# Proteins co-purifying with tagged WAGO-3 Argonaute from Caenorhabditis elegans versus untagged wild-type worms

WAGO-3 is a worm-specific Argonaute that carries small RNAs and helps silence germline targets. It is needed for small-RNA-based epigenetic information to pass through sperm to the next generation. Tagged WAGO-3 was immunoprecipitated from whole worms of an engineered strain. The same procedure on untagged wild-type N2 worms shows which proteins bind the beads or antibody non-specifically.

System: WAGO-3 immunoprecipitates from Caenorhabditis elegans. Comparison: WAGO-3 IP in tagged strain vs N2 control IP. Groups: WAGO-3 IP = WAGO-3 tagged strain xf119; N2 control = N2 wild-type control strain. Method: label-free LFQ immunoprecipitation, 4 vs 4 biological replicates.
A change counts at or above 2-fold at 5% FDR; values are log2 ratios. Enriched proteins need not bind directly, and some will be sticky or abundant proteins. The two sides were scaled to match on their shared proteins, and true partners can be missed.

Of 1171 proteins compared, 7 were enriched.

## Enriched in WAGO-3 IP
WBGene00004094 Piwi-like protein [Y110A7A.18] [+8.2, 4/4 agree]
deps-1 P-granule-associated protein deps-1 [Q9N303] [+2.9, 4/4 agree]
wago-1 Argonaute protein wago-1 [Q21770] [+2.3, 4/4 agree]
WBGene00022173 [Y71H2AM.8] [+1.5, 4/4 agree]
WBGene00004178 Piwi-like protein [D2030.6] [+1.5, 4/4 agree]
WBGene00018221 [F40A3.6] [+1.3, 4/4 agree]

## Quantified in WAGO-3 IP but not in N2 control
WBGene00021107 [W09B7.2] [4/4 replicates]

By far the strongest enrichment is the Piwi-like Argonaute that corresponds to the bait itself. It is accompanied by the piRNA-binding Piwi protein PRG-1, the related Argonaute WAGO-1 and the P-granule protein DEPS-1. Together these point to germline nuage, where piRNA and WAGO silencing pathways meet.